## EIF2B (Eukaryotic translation initiation factor 2 subunit beta) in Arabidopsis thaliana

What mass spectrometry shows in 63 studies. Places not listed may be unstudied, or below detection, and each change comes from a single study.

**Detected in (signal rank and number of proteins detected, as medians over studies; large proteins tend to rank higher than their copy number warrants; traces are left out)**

mature pollen; #260 of 3700 (1 study)
embryo; #340 of 1900 (1 study)
leaf epidermis (Arabidopsis thaliana with Fusarium graminearum); #470 of 3600 (1 study)
leaf epidermis; #610 of 3700 (1 study)
cultured cells; #770 of 3500 (3 studies, 360 to 930)
seed; #1000 of 4600 (2 studies, 660 to 1400)
whole plant; #1100 of 4600 (5 studies, 400 to 1200)
seedling; #1100 of 4000 (19 studies, middle half 780 to 1300)
root; #1300 of 5700 (6 studies, 1000 to 1700)
leaf; #950 of 2600 (12 studies, middle half 820 to 1200)
cell suspension culture; #1400 of 4800 (1 study)
dry seed; #1100 of 2800 (1 study)
leaf trichomes; #650 of 940 (1 study)
shoot; #1600 of 4400 (5 studies, 1100 to 2100)
rosette; #1300 of 2500 (3 studies, 670 to 1900)
seedling (Arabidopsis thaliana with Actinacidiphila bryophytorum); #1400 of 2400 (1 study)
seedling (Arabidopsis thaliana with Actinacidiphila cocklensis); #1400 of 2400 (1 study)

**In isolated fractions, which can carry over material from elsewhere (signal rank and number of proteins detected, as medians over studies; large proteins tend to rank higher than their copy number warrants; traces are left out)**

cell suspension culture, soluble fraction; #480 of 6000 (1 study)
cultured cells, clathrin-coated vesicles; #500 of 3400 (1 study)
leaf, cell wall; #480 of 2300 (1 study)
chloroplasts; #800 of 3700 (1 study)
seed, monosomes; #1300 of 6300 (1 study)

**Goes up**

pNHP1 line vs wild type, in leaves of 28-day-old Arabidopsis thaliana plants: 1.7x (n=3)
pNHP2 line vs wild type, in leaves of 28-day-old Arabidopsis thaliana plants: 1.6x (n=3)
Cvi-0 vs Col-0, imbibed seeds, polysomal fraction, in seeds of Arabidopsis thaliana accession Cvi-0 vs seeds of Arabidopsis thaliana accession Col-0: 2.1x (n=3)

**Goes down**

carbon starvation vs control with carbon, in Arabidopsis thaliana Col-0 plants: 2x (n=4)
nitrogen starvation vs control with nitrogen, in Arabidopsis thaliana Col-0 plants: 2.8x (n=4)
carbon starvation vs control with carbon, in atg5 knockout, in Arabidopsis thaliana plants: 1.8x (n=4)
nitrogen starvation vs control with nitrogen, in atg5 knockout, in Arabidopsis thaliana plants: 2.5x (n=4); this study has 3 more such comparisons

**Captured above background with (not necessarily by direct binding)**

AtGRP7 RNA bait pull-down vs empty beads, in AtGRP7 RNA-bait pull-downs from nuclear protein extract of Arabidopsis thaliana seedlings vs empty-bead pull-downs from nuclear protein extract of Arabidopsis thaliana seedlings: 3.2x (n=4)
SWI3D-YFP pull-down vs YFP-only control, in anti-GFP pull-downs from three-week-old Arabidopsis thaliana plants: 2.7x (n=3)
pri-miR159a stem-loop RNA pull-down vs empty beads, in streptavidin bead pull-downs of nucleoplasmic extracts from aerial parts of 14-day-old Arabidopsis thaliana Col-0 plants: 5.6x (n=4)